**Bos taurus UBAP2L protein (UBAP2L) [A6QLT5]**

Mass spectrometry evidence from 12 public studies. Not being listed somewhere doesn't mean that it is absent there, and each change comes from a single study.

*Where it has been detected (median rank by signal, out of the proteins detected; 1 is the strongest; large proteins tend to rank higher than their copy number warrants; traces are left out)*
testis; no. 520 of 4400 (1 study)
MDBK cells; no. 580 of 3100 (1 study)
MDBK cells (Bos taurus with Caprine alphaherpesvirus 1); no. 630 of 3100 (1 study)
myoblasts; no. 1200 of 4800 (1 study)
cumulus cells; no. 930 of 2100 (1 study)
anterior pituitary; no. 1400 of 3800 (1 study)
arcuate nucleus; no. 1500 of 4300 (1 study)
endometrial epithelial cells; no. 960 of 1700 (1 study)
blastocyst; no. 1100 of 2300 (1 study)
granulosa cells; no. 1600 of 4100 (1 study)
rumen epithelium; no. 1600 of 3000 (1 study)
corpus luteum; no. 1200 of 1700 (1 study)
kidney; no. 2800 of 5200 (1 study)

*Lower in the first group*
conventional differentiation medium vs undifferentiated myoblasts in myoblast medium — primary bovine myoblast lines derived from skeletal muscle and expanded in culture — 1.7x (n=2)